Trypanosoma brucei hypothetical protein, conserved (Tb927.7.2740)

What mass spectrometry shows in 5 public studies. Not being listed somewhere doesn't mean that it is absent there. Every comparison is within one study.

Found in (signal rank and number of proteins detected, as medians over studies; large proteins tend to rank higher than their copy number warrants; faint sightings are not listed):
- bloodstream form [#2100 of 3900 (1 study)]
- cultured cells [#2300 of 3700 (3 studies, 1400 to 2300)]

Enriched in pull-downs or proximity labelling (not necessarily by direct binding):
- anti-mNeonGreen pull-downs from cryomilled Trypanosoma brucei cells | TbTOM1-mNeonGreen pull-down vs mNeonGreen alone | quantified only in TbTOM1 bait (n=2)